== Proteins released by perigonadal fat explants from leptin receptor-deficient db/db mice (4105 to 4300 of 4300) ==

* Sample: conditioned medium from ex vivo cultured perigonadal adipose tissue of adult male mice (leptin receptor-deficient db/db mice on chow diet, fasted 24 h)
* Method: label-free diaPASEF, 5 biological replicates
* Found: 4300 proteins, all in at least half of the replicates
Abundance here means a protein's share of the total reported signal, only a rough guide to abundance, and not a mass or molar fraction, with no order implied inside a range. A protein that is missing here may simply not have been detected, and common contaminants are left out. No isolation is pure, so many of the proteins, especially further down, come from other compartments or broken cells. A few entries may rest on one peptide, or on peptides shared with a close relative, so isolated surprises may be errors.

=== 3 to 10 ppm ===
Abhd6; Acox3; Adm; Afap1; Agap1/Agap3; Aldoc; Alox15; Apcdd1; Appl2; Arhgap29; Ash2l; Atf2; Atf7ip; Atp1a3; Atp5pb; Bhmt; Brap.
Carnmt1; Cc2d1a; Ccn3; Cdc73; Cela1; Ces5a; Cog8; Cpne2; Crisp1; Cuzd1; Cxadr; Cxcl16; Dars2; Dnaja3; Dnajc19; Dock9; Dop1b.
Dpep3; Dsp; Dtna; Dus3l; Dusp6/Dusp7; Dynlt3; Ecm2; Eefsec; Efemp2; Elmo3; Elp6; Enpp1; Entpd5; Eps8l2; Exoc3; Exoc6; Exosc1.
Fam13a; Farp1; Fbl/Fbll1; Fnbp1l; Gnb4; Gne; Grk5/Grk6; Gvin1; Hpd; Hspa12b; Ido1; Insr; Jup; Kctd9; Ldhc; Lmcd1; Lrrn4cl.
Ltbp1; Ltbp3; Ltv1; Ly6g5b; Map2k3; Mapk8ip3; Meak7; Mogat1; Mup20; Napsa; Nbl1; Nemf; Ntm; Nxt1; Olfml2b; Otub2; Pamr1.
Parp10; Parp4; Pdpk1; Phb1; Plac8; Plekho1; Pnliprp1; Prepl; Prkce; Prom1; Prom2; Qpct; Rchy1; Rilp; Rin3; Rmc1; Rnase9.
Rnaseh2b; Rpp30; Rrm1; Sec14l2; Sec14l4; Sik2; Spint4; Sptb; Syk; Tfpi2; Tgfbrap1; Tnfaip6; Trafd1; Trim56; Tubb4a; Uqcrc1; Uqcrc2.
Yif1a; Zfyve19; Znf330; Zranb2.

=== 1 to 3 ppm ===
Abcg2; Acad11; Acot13; Acrbp; Aebp2; Amotl2; Anapc7; Ank1; Anxa13; Ap4e1; Apom; Cadm1; Ccdc69; Cela2a; Celf1; Chga; Colec11; Cox5b; Cpsf7.
Crygc; Dnaaf5; Fbxo21; Fhip1a; FRRS1; G6pc3; Gas6; Gins1; Helb; Hsd17b7; Irag2; Jam3; Lage3; Lamc3; Lpcat3; Mapkap1; Mbnl1; Mcpt1/Mcpt4; Mgmt.
Mocs1; Mtmr1; Mtss2; Nde1; Nfs1; Nkain4; Nptn; Otud7b; Pdzk1; Pla1a; Pof1b; Polr2b; Ppp1r37; Ptgs1/Ptgs2; Pxdc1; Rdh14; Rnase10; Rsrc1; Selenbp2.
Serpina1f; Setd6; Slc1a2; Slc1a3; Smarcc2; Surf4; Tgtp1/Tgtp2; Ubr2; Wipf1; Yes1; Zc3h11a; Znf706; Znfx1; Zpbp.

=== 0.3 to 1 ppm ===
Ints3; Zfand5.